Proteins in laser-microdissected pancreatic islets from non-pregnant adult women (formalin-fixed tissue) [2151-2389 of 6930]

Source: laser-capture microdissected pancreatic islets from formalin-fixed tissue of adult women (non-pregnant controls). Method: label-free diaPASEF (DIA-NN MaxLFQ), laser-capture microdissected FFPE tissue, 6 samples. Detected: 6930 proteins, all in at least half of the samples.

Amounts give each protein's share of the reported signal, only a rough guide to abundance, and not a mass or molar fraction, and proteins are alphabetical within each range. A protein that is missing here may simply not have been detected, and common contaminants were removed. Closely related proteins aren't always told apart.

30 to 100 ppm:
AAK1 (AP2-associated protein kinase 1); ABCF3 (ATP-binding cassette sub-family F member 3); ACACA (Acetyl-CoA carboxylase 1); ACAD8 (Isobutyryl-CoA dehydrogenase, mitochondrial); ACP3 (Prostatic acid phosphatase); ACSL3 (Fatty acid CoA ligase Acsl3); ACTBL2 (Beta-actin-like protein 2); ACTR1B (Beta-centractin).
ADAM10 (Disintegrin and metalloproteinase domain-containing protein 10); ADPRS (ADP-ribosylhydrolase ARH3); AGFG1 (Arf-GAP domain and FG repeat-containing protein 1); AGFG2 (Arf-GAP domain and FG repeat-containing protein 2); AHCYL2 (Adenosylhomocysteinase 3); AMPH (Amphiphysin); ANP32E (Acidic leucine-rich nuclear phosphoprotein 32 family member E); AP3M1 (AP-3 complex subunit mu-1).
APOL2 (Apolipoprotein L2); APPL2 (DCC-interacting protein 13-beta); ARL2 (ADP-ribosylation factor-like protein 2); ARMC1 (Armadillo repeat-containing protein 1); ASPH (Aspartyl/asparaginyl beta-hydroxylase); BCAT1 (Branched-chain-amino-acid aminotransferase, cytosolic); BCS1L (Mitochondrial chaperone BCS1); BZW1 (eIF5-mimic protein 2).
C11orf68 (UPF0696 protein C11orf68); C17orf75 (Protein Njmu-R1); C4B (Complement C4-B); CAB39 (Calcium-binding protein 39); CACNA2D1 (Voltage-dependent calcium channel subunit alpha-2/delta-1); CC2D1A (Coiled-coil and C2 domain-containing protein 1A); CD200 (OX-2 membrane glycoprotein); CD34 (Hematopoietic progenitor cell antigen CD34).
CD9 (CD9 antigen); CDC42BPB (Serine/threonine-protein kinase MRCK beta); CDC73 (Parafibromin); CDK4 (Cyclin-dependent kinase 4); CERS6 (Ceramide synthase 6); CHMP3 (Charged multivesicular body protein 3); CHORDC1 (Cysteine and histidine-rich domain-containing protein 1); CNN3 (Calponin-3).
CNTN1 (Contactin-1); COG7 (Conserved oligomeric Golgi complex subunit 7); COL21A1 (Collagen alpha-1(XXI) chain); COMMD2 (COMM domain-containing protein 2); CORO2B (Coronin-2B); CPSF1 (Cleavage and polyadenylation specificity factor subunit 1); CPSF3 (Cleavage and polyadenylation specificity factor subunit 3); CSNK2B (Casein kinase II subunit beta).
CSTF2 (Cleavage stimulation factor subunit 2); CTBP2 (C-terminal-binding protein 2); CTNNBL1 (Beta-catenin-like protein 1); CYP27A1 (Sterol 26-hydroxylase, mitochondrial); DAG1 (Dystroglycan 1); DBR1 (Lariat debranching enzyme); DDI2 (Protein DDI1 homolog 2); DDX19A (ATP-dependent RNA helicase DDX19A).
DDX50 (ATP-dependent RNA helicase DDX50); DHRS4 (Dehydrogenase/reductase SDR family member 4); DNAJA1 (DnaJ homolog subfamily A member 1); DNAJA2 (DnaJ homolog subfamily A member 2); DNAJB9 (DnaJ homolog subfamily B member 9); DNAJC11 (DnaJ homolog subfamily C member 11); DNAJC5 (DnaJ homolog subfamily C member 5); DNAJC8 (DnaJ homolog subfamily C member 8).
DRAP1 (Dr1-associated corepressor); DUSP23 (Dual specificity protein phosphatase 23); DYNC1I1 (Cytoplasmic dynein 1 intermediate chain 1); ECHDC3 (Enoyl-CoA hydratase domain-containing protein 3, mitochondrial); EDC4 (Enhancer of mRNA-decapping protein 4); EHHADH (Peroxisomal bifunctional enzyme); EMC4 (ER membrane protein complex subunit 4); EPB41L2 (Band 4.1-like protein 2).
EPS15 (Epidermal growth factor receptor substrate 15); ERICH5 (Glutamate-rich protein 5); FAHD2A (Oxaloacetate tautomerase FAHD2A, mitochondrial); FBN1 (Fibrillin-1); FIP1L1 (Pre-mRNA 3'-end-processing factor FIP1); FKBP8 (Peptidyl-prolyl cis-trans isomerase FKBP8); G3BP2 (Ras GTPase-activating protein-binding protein 2); GALNT2 (Polypeptide N-acetylgalactosaminyltransferase 2).
GGA2 (ADP-ribosylation factor-binding protein GGA2); GHDC (GH3 domain-containing protein); GLRX (Glutaredoxin-1); GLRX3 (Glutaredoxin-3); GMPR2 (GMP reductase 2); GOLGB1 (Golgin subfamily B member 1); GOSR1 (Golgi SNAP receptor complex member 1); GRSF1 (G-rich sequence factor 1).
HINT3 (Adenosine 5'-monophosphoramidase HINT3); HTATIP2 (Protein HTATIP2); HYI (Putative hydroxypyruvate isomerase); IAH1 (Isoamyl acetate-hydrolyzing esterase 1 homolog); IGBP1 (Immunoglobulin-binding protein 1); IGF2R (Cation-independent mannose-6-phosphate receptor); IK (Protein Red); IRF2BPL (Probable E3 ubiquitin-protein ligase IRF2BPL).
KAT7 (Histone acetyltransferase KAT7); KLHL42 (Kelch-like protein 42); KPNA4 (Importin subunit alpha-3); LACTB2 (Endoribonuclease LACTB2); LLGL2 (LLGL scribble cell polarity complex component 2); LMCD1 (LIM and cysteine-rich domains protein 1); LMO7 (LIM domain only protein 7); LSAMP (Limbic system-associated membrane protein).
LUC7L2 (Putative RNA-binding protein Luc7-like 2); MAP1S (Microtubule-associated protein 1S); MAPRE2 (Microtubule-associated protein RP/EB family member 2); MBP (Myelin basic protein); MCU (Calcium uniporter protein, mitochondrial); METAP2 (Methionine aminopeptidase 2); MICOS13 (MICOS complex subunit MIC13); MIEN1 (Migration and invasion enhancer 1).
MPST (3-mercaptopyruvate sulfurtransferase); MRI1 (Methylthioribose-1-phosphate isomerase); MRPL12 (Large ribosomal subunit protein bL12m); MRPL18 (Large ribosomal subunit protein uL18m); MRPL37 (Large ribosomal subunit protein mL37); MRPL50 (Large ribosomal subunit protein mL50); MRPS24 (Small ribosomal subunit protein uS3m); MRPS7 (Small ribosomal subunit protein uS7m).
MRRF (Ribosome-recycling factor, mitochondrial); MT-ND4 (NADH-ubiquinone oxidoreductase chain 4); MTHFD1L (Monofunctional C1-tetrahydrofolate synthase, mitochondrial); MTHFS (5-formyltetrahydrofolate cyclo-ligase); MTX2 (Metaxin-2); MYO5A (Unconventional myosin-Va); NAAA (N-acylethanolamine-hydrolyzing acid amidase); NAE1 (NEDD8-activating enzyme E1 regulatory subunit).
NDUFA5 (NADH dehydrogenase [ubiquinone] 1 alpha subcomplex subunit 5); NDUFAF2 (NADH dehydrogenase [ubiquinone] 1 alpha subcomplex assembly factor 2); NEK9 (Serine/threonine-protein kinase Nek9); NHERF2 (Na(+)/H(+) exchange regulatory cofactor NHE-RF2); NIBAN1 (Protein Niban 1); NLRX1 (NLR family member X1); NPC2 (NPC intracellular cholesterol transporter 2); NRCAM (Neuronal cell adhesion molecule).
NRDC (Nardilysin); NUP107 (Nuclear pore complex protein Nup107); NUP98 (Nuclear pore complex protein Nup98-Nup96); PAK2 (Serine/threonine-protein kinase PAK 2); PAX6 (Paired box protein Pax-6); PELO (Protein pelota homolog); PELP1 (Proline-, glutamic acid- and leucine-rich protein 1); PIP4K2C (Phosphatidylinositol 5-phosphate 4-kinase type-2 gamma).
PITPNM1 (Membrane-associated phosphatidylinositol transfer protein 1); PKN2 (Serine/threonine-protein kinase N2); PKP2 (Plakophilin-2); PLCB4 (1-phosphatidylinositol 4,5-bisphosphate phosphodiesterase beta-4); PLOD3 (Multifunctional procollagen lysine hydroxylase and glycosyltransferase LH3); PMPCB (Mitochondrial-processing peptidase subunit beta); POFUT1 (GDP-fucose protein O-fucosyltransferase 1); POLR2A (DNA-directed RNA polymerase II subunit RPB1).
POLR2E (DNA-directed RNA polymerases I, II, and III subunit RPABC1); PPIG (Peptidyl-prolyl cis-trans isomerase G); PPL (Periplakin); PPM1G (Protein phosphatase 1G); PPM1L (Protein phosphatase 1L); PPP5C (Serine/threonine-protein phosphatase 5); PREPL (Prolyl endopeptidase-like); PRKRA (Interferon-inducible double-stranded RNA-dependent protein kinase activator A).
PRPF31 (U4/U6 small nuclear ribonucleoprotein Prp31); PSIP1 (PC4 and SFRS1-interacting protein); PSMB8 (Proteasome subunit beta type-8); PTBP3 (Polypyrimidine tract-binding protein 3); PTGR2 (Prostaglandin reductase 2); PTK7 (Inactive tyrosine-protein kinase 7); PTPN6 (Tyrosine-protein phosphatase non-receptor type 6); PTPRJ (Receptor-type tyrosine-protein phosphatase eta).
PTRHD1 (Putative peptidyl-tRNA hydrolase PTRHD1); PVR (Poliovirus receptor); RAB12 (Ras-related protein Rab-12); RAB8A (Ras-related protein Rab-8A); RABIF (Guanine nucleotide exchange factor MSS4); RAD21 (Double-strand-break repair protein rad21 homolog); RANBP3 (Ran-binding protein 3); RANBP6 (Ran-binding protein 6).
RBM25 (RNA-binding protein 25); RETREG3 (Reticulophagy regulator 3); RHOG (Rho-related GTP-binding protein RhoG); RPRD1A (Regulation of nuclear pre-mRNA domain-containing protein 1A); RRAGC (Ras-related GTP-binding protein C); RRAS2 (Ras-related protein R-Ras2); RYBP (RING1 and YY1-binding protein); S100A8 (Protein S100-A8).
SCRIB (Protein scribble homolog); SEC23A (Protein transport protein Sec23A); SERPINI2 (Serpin I2); SGPL1 (Sphingosine-1-phosphate lyase 1); SLC30A7 (Zinc transporter 7); SLC30A9 (Proton-coupled zinc antiporter SLC30A9, mitochondrial); SLC7A5 (Large neutral amino acids transporter small subunit 1); SLK (STE20-like serine/threonine-protein kinase).
SMARCD2 (SWI/SNF-related matrix-associated actin-dependent regulator of chromatin subfamily D member 2); SNX6 (Sorting nexin-6); SPRYD7 (SPRY domain-containing protein 7); STAT5B (Signal transducer and activator of transcription 5B); STRIP1 (Striatin-interacting protein 1); STXBP2 (Syntaxin-binding protein 2); STXBP6 (Syntaxin-binding protein 6); SUGP2 (SURP and G-patch domain-containing protein 2).
SUPT16H (FACT complex subunit SPT16); SYNPO (Synaptopodin); SYTL1 (Synaptotagmin-like protein 1); TACC1 (Transforming acidic coiled-coil-containing protein 1); TAPBP (Tapasin); TBC1D15 (TBC1 domain family member 15); TERF2IP (Telomeric repeat-binding factor 2-interacting protein 1); TFRC (Transferrin receptor protein 1).
TM9SF1 (Transmembrane 9 superfamily member 1); TMED8 (Protein TMED8); TMUB1 (Transmembrane and ubiquitin-like domain-containing protein 1); TNKS1BP1 (182 kDa tankyrase-1-binding protein); TNPO3 (Transportin-3); TPMT (Thiopurine S-methyltransferase); TRMT10C (tRNA methyltransferase 10 homolog C); TSEN54 (tRNA-splicing endonuclease subunit Sen54).
TTC38 (Tetratricopeptide repeat protein 38); TUSC3 (Dolichyl-diphosphooligosaccharide--protein glycosyltransferase subunit TUSC3); TVP23B (Golgi apparatus membrane protein TVP23 homolog B); UAP1 (UDP-N-acetylhexosamine pyrophosphorylase); UBL4A (Ubiquitin-like protein 4A); UBXN1 (UBX domain-containing protein 1); UCHL5 (Ubiquitin carboxyl-terminal hydrolase isozyme L5); USP15 (Ubiquitin carboxyl-terminal hydrolase 15).
UTRN (Utrophin); VMP1 (Vacuole membrane protein 1); VPS45 (Vacuolar protein sorting-associated protein 45); VTI1B (Vesicle transport through interaction with t-SNAREs homolog 1B); VWA8 (von Willebrand factor A domain-containing protein 8); WASH3P/WASH2P (Putative WAS protein family homolog 3); WASL (Actin nucleation-promoting factor WASL); WBP2 (WW domain-binding protein 2).
WDR13 (WD repeat-containing protein 13); WDR37 (WD repeat-containing protein 37); WDR7 (WD repeat-containing protein 7); WDR75 (WD repeat-containing protein 75); WRNIP1 (ATPase WRNIP1); YIPF6 (Protein YIPF6); ZFR (Zinc finger RNA-binding protein).